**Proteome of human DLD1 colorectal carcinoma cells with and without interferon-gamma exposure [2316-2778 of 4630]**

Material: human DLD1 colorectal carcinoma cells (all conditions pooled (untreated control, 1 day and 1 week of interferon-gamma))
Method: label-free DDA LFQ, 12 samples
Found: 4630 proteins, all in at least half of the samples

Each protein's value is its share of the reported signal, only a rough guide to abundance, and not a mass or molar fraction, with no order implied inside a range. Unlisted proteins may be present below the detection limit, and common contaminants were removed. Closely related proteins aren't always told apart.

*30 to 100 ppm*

| symbol | protein name |
| --- | --- |
| ABCF3 | ATP-binding cassette sub-family F member 3 |
| ACY1 | Aminoacylase-1 |
| ARHGEF7 | Rho guanine nucleotide exchange factor 7 |
| ARMC1 | Armadillo repeat-containing protein 1 |
| ASMTL | Probable bifunctional dTTP/UTP pyrophosphatase/methyltransferase protein |
| ATP2C1 | Calcium-transporting ATPase type 2C member 1 |
| BAG5 | BAG family molecular chaperone regulator 5 |
| CA2 | Carbonic anhydrase 2 |
| CAV1 | Caveolin-1 |
| CHMP2A | Charged multivesicular body protein 2a |
| CYB5R2 | NADH-cytochrome b5 reductase 2 |
| CYP2S1 | Cytochrome P450 2S1 |
| DIMT1 | Dimethyladenosine transferase |
| DNAAF5 | Dynein axonemal assembly factor 5 |
| DNAJC5 | DnaJ homolog subfamily C member 5 |
| ELP2 | Elongator complex protein 2 |
| GCSH | Glycine cleavage system H protein, mitochondrial |
| HRAS | GTPase HRas |
| IVD | Isovaleryl-CoA dehydrogenase, mitochondrial |
| LRPAP1 | Alpha-2-macroglobulin receptor-associated protein |
| MRE11 | Double-strand break repair protein MRE11 |
| MRPL11 | Large ribosomal subunit protein uL11m |
| MTA1 | Metastasis-associated protein MTA1 |
| NCOA5 | Nuclear receptor coactivator 5 |
| OXSM | 3-oxoacyl-[acyl-carrier-protein] synthase, mitochondrial |
| PIK3C2A | Phosphatidylinositol 4-phosphate 3-kinase C2 domain-containing subunit alpha |
| PPP1CC | Serine/threonine-protein phosphatase PP1-gamma catalytic subunit |
| PPP1R10 | Serine/threonine-protein phosphatase 1 regulatory subunit 10 |
| PPP2R5D | Serine/threonine-protein phosphatase 2A 56 kDa regulatory subunit delta isoform |
| PURB | Transcriptional regulator protein Pur-beta |
| QPRT | Nicotinate-nucleotide pyrophosphorylase [carboxylating] |
| RBM34 | RNA-binding protein 34 |
| SCLY | Selenocysteine lyase |
| SNAP23 | Synaptosomal-associated protein 23 |
| SOX9 | Transcription factor SOX-9 |
| TBL1XR1 | F-box-like/WD repeat-containing protein TBL1XR1 |
| TMEM165 | Putative divalent cation/proton antiporter TMEM165 |
| TRAPPC3 | Trafficking protein particle complex subunit 3 |
| UGT1A6 | UDP-glucuronosyltransferase 1A6 |
| VCPIP1 | Deubiquitinating protein VCPIP1 |
| WRNIP1 | ATPase WRNIP1 |

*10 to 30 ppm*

| gene name | protein name |
| --- | --- |
| AARSD1 | Alanyl-tRNA editing protein Aarsd1 |
| AATF | Protein AATF |
| ACOT13 | Acyl-coenzyme A thioesterase 13 |
| ACSF3 | Malonate--CoA ligase ACSF3, mitochondrial |
| ACTR1B | Beta-centractin |
| ACYP1 | Acylphosphatase-1 |
| AGRN | Agrin |
| AKAP1 | A-kinase anchor protein 1, mitochondrial |
| ALCAM | CD166 antigen |
| ALDH16A1 | Aldehyde dehydrogenase family 16 member A1 |
| ALG1 | Chitobiosyldiphosphodolichol beta-mannosyltransferase |
| ANK3 | Ankyrin-3 |
| ANKRD22 | Ankyrin repeat domain-containing protein 22 |
| ANKRD28 | Serine/threonine-protein phosphatase 6 regulatory ankyrin repeat subunit A |
| ANKZF1 | tRNA endonuclease ANKZF1 |
| AP1S1 | AP-1 complex subunit sigma-1A |
| APOOL | MICOS complex subunit MIC27 |
| APP | Amyloid-beta precursor protein |
| ARFGAP1 | ADP-ribosylation factor GTPase-activating protein 1 |
| ARGLU1 | Arginine and glutamate-rich protein 1 |
| ARMC6 | Armadillo repeat-containing protein 6 |
| ARPC5L | Actin-related protein 2/3 complex subunit 5-like protein |
| ASAH1 | Acid ceramidase |
| ASCC1 | Activating signal cointegrator 1 complex subunit 1 |
| ASCC3 | Activating signal cointegrator 1 complex subunit 3 |
| ATG5 | Autophagy protein 5 |
| ATL2 | Atlastin-2 |
| ATP6V1D | V-type proton ATPase subunit D |
| AVL9 | Late secretory pathway protein AVL9 homolog |
| BAIAP2 | BAR/IMD domain-containing adapter protein 2 |
| BAZ1A | Bromodomain adjacent to zinc finger domain protein 1A |
| BCAR1 | Breast cancer anti-estrogen resistance protein 1 |
| BCS1L | Mitochondrial chaperone BCS1 |
| BRD4 | Bromodomain-containing protein 4 |
| BRI3BP | BRI3-binding protein |
| BROX | BRO1 domain-containing protein BROX |
| C11orf68 | UPF0696 protein C11orf68 |
| C11orf98 | Uncharacterized protein C11orf98 |
| CARHSP1 | Calcium-regulated heat-stable protein 1 |
| CARMIL1 | F-actin-uncapping protein LRRC16A |
| CASP7 | Caspase-7 |
| CBFB | Core-binding factor subunit beta |
| CCDC43 | Coiled-coil domain-containing protein 43 |
| CCDC86 | Coiled-coil domain-containing protein 86 |
| CCS | Copper chaperone for superoxide dismutase |
| CD2BP2 | CD2 antigen cytoplasmic tail-binding protein 2 |
| CDC40 | Pre-mRNA-processing factor 17 |
| CDC42SE2 | CDC42 small effector protein 2 |
| CDK2 | Cyclin-dependent kinase 2 |
| CDK5 | Cyclin-dependent kinase 5 |
| CENPV | Centromere protein V |
| CFAP20 | Cilia- and flagella-associated protein 20 |
| CHID1 | Chitinase domain-containing protein 1 |
| CHMP1A | Charged multivesicular body protein 1a |
| CHP1 | Calcineurin B homologous protein 1 |
| CLIC3 | Chloride intracellular channel protein 3 |
| CLTB | Clathrin light chain B |
| CMTR1 | Cap-specific mRNA (nucleoside-2'-O-)-methyltransferase 1 |
| CNOT11 | CCR4-NOT transcription complex subunit 11 |
| CNOT9 | CCR4-NOT transcription complex subunit 9 |
| COA4 | Cytochrome c oxidase assembly factor 4 homolog, mitochondrial |
| CORO7 | Coronin-7 |
| COX15 | Heme A synthase COX15 |
| CPSF2 | Cleavage and polyadenylation specificity factor subunit 2 |
| CPVL | Probable serine carboxypeptidase CPVL |
| CRTAP | Cartilage-associated protein |
| CSNK1D/CSNK1E | Casein kinase I isoform delta |
| CTCF | Transcriptional repressor CTCF |
| CTH | Cystathionine gamma-lyase |
| CTPS2 | CTP synthase 2 |
| CTR9 | RNA polymerase-associated protein CTR9 homolog |
| CUL2 | Cullin-2 |
| CWC15 | Spliceosome-associated protein CWC15 homolog |
| CWC22 | Pre-mRNA-splicing factor CWC22 homolog |
| DAG1 | Dystroglycan 1 |
| DARS2 | Aspartate--tRNA ligase, mitochondrial |
| DBR1 | Lariat debranching enzyme |
| DCAKD | Dephospho-CoA kinase domain-containing protein |
| DCTN4 | Dynactin subunit 4 |
| DCUN1D5 | DCN1-like protein 5 |
| DCXR | L-xylulose reductase |
| DDI2 | Protein DDI1 homolog 2 |
| DDX10 | Probable ATP-dependent RNA helicase DDX10 |
| DDX41 | Probable ATP-dependent RNA helicase DDX41 |
| DDX52 | Probable ATP-dependent RNA helicase DDX52 |
| DERA | Deoxyribose-phosphate aldolase |
| DERL1 | Derlin-1 |
| DGAT1 | Diacylglycerol O-acyltransferase 1 |
| DHX29 | ATP-dependent RNA helicase DHX29 |
| DHX36 | ATP-dependent DNA/RNA helicase DHX36 |
| DIAPH2 | Protein diaphanous homolog 2 |
| DIDO1 | Death-inducer obliterator 1 |
| DNAJC11 | DnaJ homolog subfamily C member 11 |
| DOCK7 | Dedicator of cytokinesis protein 7 |
| DRAP1 | Dr1-associated corepressor |
| DRG2 | Developmentally-regulated GTP-binding protein 2 |
| EIF2D | Eukaryotic translation initiation factor 2D |
| EIF4EBP1 | Eukaryotic translation initiation factor 4E-binding protein 1 |
| EIPR1 | EARP and GARP complex-interacting protein 1 |
| ELF1 | ETS-related transcription factor Elf-1 |
| ELMO3 | Engulfment and cell motility protein 3 |
| ELOVL1 | Very long chain fatty acid elongase 1 |
| EMC3 | ER membrane protein complex subunit 3 |
| EMC8 | ER membrane protein complex subunit 8 |
| EML2 | Echinoderm microtubule-associated protein-like 2 |
| ENY2 | Transcription and mRNA export factor ENY2 |
| EPN1 | Epsin-1 |
| EPPK1 | Epiplakin |
| EPS15L1 | Epidermal growth factor receptor substrate 15-like 1 |
| ERBIN | Erbin |
| ERC1 | ELKS/Rab6-interacting/CAST family member 1 |
| ERCC3 | General transcription and DNA repair factor IIH helicase/translocase subunit XPB |
| ERCC5 | DNA excision repair protein ERCC-5 |
| ERGIC1 | Endoplasmic reticulum-Golgi intermediate compartment protein 1 |
| ERGIC3 | Endoplasmic reticulum-Golgi intermediate compartment protein 3 |
| EXOC1 | Exocyst complex component 1 |
| EXOC5 | Exocyst complex component 5 |
| EXOSC5 | Exosome complex component RRP46 |
| F11R | Junctional adhesion molecule A |
| FAM114A2 | Protein FAM114A2 |
| FKBP15 | FK506-binding protein 15 |
| FKBP5 | Peptidyl-prolyl cis-trans isomerase FKBP5 |
| FLAD1 | FAD synthase |
| FN1 | Fibronectin |
| FOXRED1 | FAD-dependent oxidoreductase domain-containing protein 1 |
| FYCO1 | FYVE and coiled-coil domain-containing protein 1 |
| GADD45GIP1 | Large ribosomal subunit protein mL64 |
| GALM | Galactose mutarotase |
| GATAD2B | Transcriptional repressor p66-beta |
| GBP3 | Guanylate-binding protein 3 |
| GCDH | Glutaryl-CoA dehydrogenase, mitochondrial |
| GDF15 | Growth/differentiation factor 15 |
| GET4 | Golgi to ER traffic protein 4 homolog |
| GIT1 | ARF GTPase-activating protein GIT1 |
| GLG1 | Golgi apparatus protein 1 |
| GNL2 | Nucleolar GTP-binding protein 2 |
| GPATCH4 | G patch domain-containing protein 4 |
| GPKOW | G-patch domain and KOW motifs-containing protein |
| GPRC5A | Retinoic acid-induced protein 3 |
| GRIPAP1 | GRIP1-associated protein 1 |
| GSDMD | Gasdermin-D |
| GSK3B | Glycogen synthase kinase-3 beta |
| GTF3C5 | General transcription factor 3C polypeptide 5 |
| H6PD | GDH/6PGL endoplasmic bifunctional protein |
| HEBP2 | Heme-binding protein 2 |
| HELLS | Lymphoid-specific helicase |
| HIKESHI | Protein Hikeshi |
| HSP90AB4P | Putative heat shock protein HSP 90-beta 4 |
| HTRA2 | Serine protease HTRA2, mitochondrial |
| HYPK | Huntingtin-interacting protein K |
| IGF2BP3 | Insulin-like growth factor 2 mRNA-binding protein 3 |
| IMUP | Immortalization up-regulated protein |
| INTS13 | Integrator complex subunit 13 |
| INTS3 | Integrator complex subunit 3 |
| IPO8 | Importin-8 |
| IRF3 | Interferon regulatory factor 3 |
| KCMF1 | E3 ubiquitin-protein ligase KCMF1 |
| KIF23 | Kinesin-like protein KIF23 |
| KLC2 | Kinesin light chain 2 |
| KLC4 | Kinesin light chain 4 |
| KNOP1 | Lysine-rich nucleolar protein 1 |
| KPNA1 | Importin subunit alpha-5 |
| KRI1 | Protein KRI1 homolog |
| KRR1 | KRR1 small subunit processome component homolog |
| L1RE1 | LINE-1 retrotransposable element ORF1 protein |
| LAMP2 | Lysosome-associated membrane glycoprotein 2 |
| LAMTOR3 | Ragulator complex protein LAMTOR3 |
| LAS1L | Ribosomal biogenesis protein LAS1L |
| LCLAT1 | Lysocardiolipin acyltransferase 1 |
| LIG1 | DNA ligase 1 |
| LIMS1 | LIM and senescent cell antigen-like-containing domain protein 1 |
| LNPEP | Leucyl-cystinyl aminopeptidase |
| LRSAM1 | E3 ubiquitin-protein ligase LRSAM1 |
| LSM3 | U6 snRNA-associated Sm-like protein LSm3 |
| LSM6 | U6 snRNA-associated Sm-like protein LSm6 |
| LSM8 | U6 snRNA-associated Sm-like protein LSm8 |
| MAN2A1 | Alpha-mannosidase 2 |
| MAP2K3 | Dual specificity mitogen-activated protein kinase kinase 3 |
| MARCHF5 | E3 ubiquitin-protein ligase MARCHF5 |
| MARK2 | Serine/threonine-protein kinase MARK2 |
| MCU | Calcium uniporter protein, mitochondrial |
| MDC1 | Mediator of DNA damage checkpoint protein 1 |
| MED1 | Mediator of RNA polymerase II transcription subunit 1 |
| MED23 | Mediator of RNA polymerase II transcription subunit 23 |
| MET | Hepatocyte growth factor receptor |
| MFSD10 | Major facilitator superfamily domain-containing protein 10 |
| MIX23 | Protein MIX23 |
| MLF2 | Myeloid leukemia factor 2 |
| MLKL | Mixed lineage kinase domain-like protein |
| MMGT1 | ER membrane protein complex subunit 5 |
| MNAT1 | CDK-activating kinase assembly factor MAT1 |
| MRPL15 | Large ribosomal subunit protein uL15m |
| MRPL16 | Large ribosomal subunit protein uL16m |
| MRPL20 | Large ribosomal subunit protein bL20m |
| MRPL21 | Large ribosomal subunit protein bL21m |
| MRPL3 | Large ribosomal subunit protein uL3m |
| MRPL38 | Large ribosomal subunit protein mL38 |
| MRPL39 | Large ribosomal subunit protein mL39 |
| MRPL43 | Large ribosomal subunit protein mL43 |
| MRPL47 | Large ribosomal subunit protein uL29m |
| MRPL48 | Large ribosomal subunit protein mL48 |
| MRPL58 | Large ribosomal subunit protein mL62 |
| MRPL9 | Large ribosomal subunit protein bL9m |
| MRPS17 | Small ribosomal subunit protein uS17m |
| MRPS23 | Small ribosomal subunit protein mS23 |
| MRPS25 | Small ribosomal subunit protein mS25 |
| MRPS28 | Small ribosomal subunit protein bS1m |
| MRPS31 | Small ribosomal subunit protein mS31 |
| MRPS5 | Small ribosomal subunit protein uS5m |
| MSMO1 | Methylsterol monooxygenase 1 |
| MTPAP | Poly(A) RNA polymerase, mitochondrial |
| NAA35 | N-alpha-acetyltransferase 35, NatC auxiliary subunit |
| NADK2 | NAD kinase 2, mitochondrial |
| NAGK | N-acetyl-D-glucosamine kinase |
| NARS2 | Asparaginyl-tRNA synthetase |
| NBN | Nibrin |
| NCBP3 | Nuclear cap-binding protein subunit 3 |
| NCK1 | SH2/SH3 adapter protein NCK1 |
| NCOR1 | Nuclear receptor corepressor 1 |
| NCSTN | Nicastrin |
| NDC1 | Nucleoporin NDC1 |
| NDRG3 | Protein NDRG3 |
| NDUFA12 | NADH dehydrogenase [ubiquinone] 1 alpha subcomplex subunit 12 |
| NDUFA13 | NADH dehydrogenase [ubiquinone] 1 alpha subcomplex subunit 13 |
| NDUFA5 | NADH dehydrogenase [ubiquinone] 1 alpha subcomplex subunit 5 |
| NDUFAF3 | NADH dehydrogenase [ubiquinone] 1 alpha subcomplex assembly factor 3 |
| NDUFAF4 | NADH dehydrogenase [ubiquinone] 1 alpha subcomplex assembly factor 4 |
| NDUFB9 | NADH dehydrogenase [ubiquinone] 1 beta subcomplex subunit 9 |
| NDUFS8 | NADH dehydrogenase [ubiquinone] iron-sulfur protein 8, mitochondrial |
| NDUFV2 | NADH dehydrogenase [ubiquinone] flavoprotein 2, mitochondrial |
| NELFB | Negative elongation factor B |
| NELFE | Negative elongation factor E |
| NENF | Neudesin |
| NIPSNAP2 | Protein NipSnap homolog 2 |
| NIPSNAP3A | Protein NipSnap homolog 3A |
| NLE1 | Notchless protein homolog 1 |
| NLRP2 | NACHT, LRR and PYD domains-containing protein 2 |
| NMNAT1 | Nicotinamide/nicotinic acid mononucleotide adenylyltransferase 1 |
| NOL7 | U3 small nucleolar RNA-associated protein NOL7 |
| NOP53 | Ribosome biogenesis protein NOP53 |
| NOP9 | Nucleolar protein 9 |
| NOSIP | Nitric oxide synthase-interacting protein |
| NPM3 | Nucleoplasmin-3 |
| NQO2 | Ribosyldihydronicotinamide dehydrogenase [quinone] |
| NRDC | Nardilysin |
| NSA2 | Ribosome biogenesis protein NSA2 homolog |
| NT5C2 | Cytosolic purine 5'-nucleotidase |
| NTPCR | Cancer-related nucleoside-triphosphatase |
| NUB1 | NEDD8 ultimate buster 1 |
| NUBP1 | Cytosolic Fe-S cluster assembly factor NUBP1 |
| NUDT19 | Acyl-coenzyme A diphosphatase NUDT19 |
| NUDT2 | Bis(5'-nucleosyl)-tetraphosphatase [asymmetrical] |
| NUDT4 | Diphosphoinositol polyphosphate phosphohydrolase 2 |
| NUP58 | Nucleoporin p58/p45 |
| NUP88 | Nuclear pore complex protein Nup88 |
| NXN | Nucleoredoxin |
| OGFOD1 | Prolyl 3-hydroxylase OGFOD1 |
| OGT | UDP-N-acetylglucosamine--peptide N-acetylglucosaminyltransferase 110 kDa subunit |
| OSBPL1A | Oxysterol-binding protein-related protein 1 |
| OSGEP | tRNA N6-adenosine threonylcarbamoyltransferase |
| OXR1 | Oxidation resistance protein 1 |
| PAK1 | Serine/threonine-protein kinase PAK 1 |
| PATL1 | Protein PAT1 homolog 1 |
| PAWR | PRKC apoptosis WT1 regulator protein |
| PAXBP1 | PAX3- and PAX7-binding protein 1 |
| PDLIM2 | PDZ and LIM domain protein 2 |
| PDPR | Pyruvate dehydrogenase phosphatase regulatory subunit, mitochondrial |
| PHF3 | PHD finger protein 3 |
| PIH1D1 | PIH1 domain-containing protein 1 |
| PITPNA | Phosphatidylinositol transfer protein alpha isoform |
| PLOD1 | Procollagen-lysine,2-oxoglutarate 5-dioxygenase 1 |
| PNO1 | RNA-binding protein PNO1 |
| PNPO | Pyridoxine-5'-phosphate oxidase |
| POFUT1 | GDP-fucose protein O-fucosyltransferase 1 |
| POGLUT1 | Protein O-glucosyltransferase 1 |
| POGZ | Pogo transposable element with ZNF domain |
| POLR1E | DNA-directed RNA polymerase I subunit RPA49 |
| POLRMT | DNA-directed RNA polymerase, mitochondrial |
| PPFIA1 | Liprin-alpha-1 |
| PPIG | Peptidyl-prolyl cis-trans isomerase G |
| PPIL3 | Peptidyl-prolyl cis-trans isomerase-like 3 |
| PPP1R14B | Protein phosphatase 1 regulatory subunit 14B |
| PPP1R2/PPP1R2B | Protein phosphatase inhibitor 2 |
| PPP1R8 | Nuclear inhibitor of protein phosphatase 1 |
| PPP4R1 | Serine/threonine-protein phosphatase 4 regulatory subunit 1 |
| PPWD1 | Peptidylprolyl isomerase domain and WD repeat-containing protein 1 |
| PRMT3 | Protein arginine N-methyltransferase 3 |
| PRP4K | Serine/threonine-protein kinase PRP4 homolog |
| PRPF38A | Pre-mRNA-splicing factor 38A |
| PRPSAP1 | Phosphoribosyl pyrophosphate synthase-associated protein 1 |
| PSMD10 | 26S proteasome non-ATPase regulatory subunit 10 |
| PSMG3 | Proteasome assembly chaperone 3 |
| PTDSS1 | Phosphatidylserine synthase 1 |
| PTRHD1 | Putative peptidyl-tRNA hydrolase PTRHD1 |
| PWP1 | Periodic tryptophan protein 1 homolog |
| QRICH1 | Transcriptional regulator QRICH1 |
| RAB35 | Ras-related protein Rab-35 |
| RABGGTA | Geranylgeranyl transferase type-2 subunit alpha |
| RAMAC | RNA guanine-N7 methyltransferase activating subunit |
| RAP2C/RAP2A | Ras-related protein Rap-2c |
| RBM12B | RNA-binding protein 12B |
| RBM22 | Pre-mRNA-splicing factor RBM22 |
| RBX1 | E3 ubiquitin-protein ligase RBX1 |
| RDH14 | Retinol dehydrogenase 14 |
| REEP4 | Receptor expression-enhancing protein 4 |
| RETSAT | All-trans-retinol 13,14-reductase |
| REXO4 | RNA exonuclease 4 |
| RHEB | GTP-binding protein Rheb |
| RIOK2 | Serine/threonine-protein kinase RIO2 |
| RIPK1 | Receptor-interacting serine/threonine-protein kinase 1 |
| RNF20 | E3 ubiquitin-protein ligase BRE1A |
| RNF40 | E3 ubiquitin-protein ligase BRE1B |
| RPIA | Ribose-5-phosphate isomerase |
| RPP30 | Ribonuclease P protein subunit p30 |
| RPS6KA3 | Ribosomal protein S6 kinase alpha-3 |
| RPUSD2 | Pseudouridylate synthase RPUSD2 |
| RRAGA/RRAGB | Ras-related GTP-binding protein A |
| RRAGC/RRAGD | Ras-related GTP-binding protein C |
| RRM2B | Ribonucleoside-diphosphate reductase subunit M2 B |
| RRP8 | Ribosomal RNA-processing protein 8 |
| RTF1 | RNA polymerase-associated protein RTF1 homolog |
| SATB2 | DNA-binding protein SATB2 |
| SBNO1 | Protein strawberry notch homolog 1 |
| SCD | Stearoyl-CoA desaturase |
| SDAD1 | Protein SDA1 homolog |
| SDF2L1 | Stromal cell-derived factor 2-like protein 1 |
| SEPHS1 | Selenide, water dikinase 1 |
| SEPTIN8 | Septin-8 |
| SETD3 | Actin-histidine N-methyltransferase |
| SH3KBP1 | SH3 domain-containing kinase-binding protein 1 |
| SLC25A12 | Electrogenic aspartate/glutamate antiporter SLC25A12, mitochondrial |
| SLC25A15 | Mitochondrial ornithine transporter 1 |
| SLC27A3 | Long-chain fatty acid transport protein 3 |
| SLC30A7 | Zinc transporter 7 |
| SLC35B2 | Adenosine 3'-phospho 5'-phosphosulfate transporter 1 |
| SMARCB1 | SWI/SNF-related matrix-associated actin-dependent regulator of chromatin subfamily B member 1 |
| SMARCD2 | SWI/SNF-related matrix-associated actin-dependent regulator of chromatin subfamily D member 2 |
| SMPD4 | Sphingomyelin phosphodiesterase 4 |
| SNTB2 | Beta-2-syntrophin |
| SORBS3 | Vinexin |
| SPAG7 | Sperm-associated antigen 7 |
| SPCS3 | Signal peptidase complex subunit 3 |
| SPOUT1 | 28S rRNA (uridine-N(3))-methyltransferase |
| SRBD1 | S1 RNA-binding domain-containing protein 1 |
| SRXN1 | Sulfiredoxin-1 |
| ST14 | Suppressor of tumorigenicity 14 protein |
| STAT2 | Signal transducer and activator of transcription 2 |
| STAU2 | Double-stranded RNA-binding protein Staufen homolog 2 |
| STK38 | Serine/threonine-protein kinase 38 |
| STX7 | Syntaxin-7 |
| SULT1C2 | Sulfotransferase 1C2 |
| SULT2B1 | Sulfotransferase 2B1 |
| SUN1 | SUN domain-containing protein 1 |
| SVIL | Supervillin |
| SYNE2 | Nesprin-2 |
| TACC2 | Transforming acidic coiled-coil-containing protein 2 |
| TACO1 | Translational activator of cytochrome c oxidase 1 |
| TAX1BP1 | Tax1-binding protein 1 |
| TAX1BP3 | Tax1-binding protein 3 |
| TBC1D5 | TBC1 domain family member 5 |
| TBK1 | Serine/threonine-protein kinase TBK1 |
| THOC3 | THO complex subunit 3 |
| THOC6 | THO complex subunit 6 |
| TIMM10 | Mitochondrial import inner membrane translocase subunit Tim10 |
| TIMM23/TIMM23B | Mitochondrial import inner membrane translocase subunit Tim23 |
| TIMM8A | Mitochondrial import inner membrane translocase subunit Tim8 A |
| TMEM263 | Transmembrane protein 263 |
| TMEM70 | Transmembrane protein 70, mitochondrial |
| TMEM87A | Transmembrane protein 87A |
| TMUB1 | Transmembrane and ubiquitin-like domain-containing protein 1 |
| TRAPPC4 | Trafficking protein particle complex subunit 4 |
| TRIM33 | E3 ubiquitin-protein ligase TRIM33 |
| TRMT5 | tRNA (guanine(37)-N(1))-methyltransferase |
| TRNT1 | CCA tRNA nucleotidyltransferase 1, mitochondrial |
| TYMS | Thymidylate synthase |
| UACA | Uveal autoantigen with coiled-coil domains and ankyrin repeats |
| UAP1 | UDP-N-acetylhexosamine pyrophosphorylase |
| UBAC2 | Ubiquitin-associated domain-containing protein 2 |
| UBAP2 | Ubiquitin-associated protein 2 |
| UBE2E2/UBE2E3 | Ubiquitin-conjugating enzyme E2 E2 |
| UBE2R2 | Ubiquitin-conjugating enzyme E2 R2 |
| UBE3C | Ubiquitin-protein ligase E3C |
| UBE4B | Ubiquitin conjugation factor E4 B |
| UBQLN2 | Ubiquilin-2 |
| UBQLN4 | Ubiquilin-4 |
| UFC1 | Ubiquitin-fold modifier-conjugating enzyme 1 |
| URB1 | Nucleolar pre-ribosomal-associated protein 1 |
| USP19 | Ubiquitin carboxyl-terminal hydrolase 19 |
| UTP11 | Probable U3 small nucleolar RNA-associated protein 11 |
| UTP4 | U3 small nucleolar RNA-associated protein 4 homolog |
| VAC14 | Protein VAC14 homolog |
| VIRMA | Protein virilizer homolog |
| VPS13C | Intermembrane lipid transfer protein VPS13C |
| VPS28 | Vacuolar protein sorting-associated protein 28 homolog |
| VPS45 | Vacuolar protein sorting-associated protein 45 |
| VPS4A | Vacuolar protein sorting-associated protein 4A |
| VPS50 | Syndetin |
| VPS52 | Vacuolar protein sorting-associated protein 52 homolog |
| WAPL | Wings apart-like protein homolog |
| WASF2 | Actin-binding protein WASF2 |
| WASHC4 | WASH complex subunit 4 |
| WASHC5 | WASH complex subunit 5 |
| WDFY1 | WD repeat and FYVE domain-containing protein 1 |
| WDHD1 | WD repeat and HMG-box DNA-binding protein 1 |
| WDR13 | WD repeat-containing protein 13 |
| WDR18 | WD repeat-containing protein 18 |
| WDR33 | pre-mRNA 3' end processing protein WDR33 |
| WDR44 | WD repeat-containing protein 44 |
| WDR5 | WD repeat-containing protein 5 |
| WDR55 | WD repeat-containing protein 55 |
| WFS1 | Wolframin |
| WIPF2 | WAS/WASL-interacting protein family member 2 |
| XRCC1 | DNA repair protein XRCC1 |
| XRN1 | 5'-3' exoribonuclease 1 |
| YARS2 | Tyrosine--tRNA ligase, mitochondrial |
| YIF1A | Protein YIF1A |
| YME1L1 | ATP-dependent zinc metalloprotease YME1L1 |
| YY1 | Transcriptional repressor protein YY1 |
| ZNF638 | Zinc finger protein 638 |
| ZNRD2 | Protein ZNRD2 |
| ZRANB2 | Zinc finger Ran-binding domain-containing protein 2 |
| ZYG11B | Protein zyg-11 homolog B |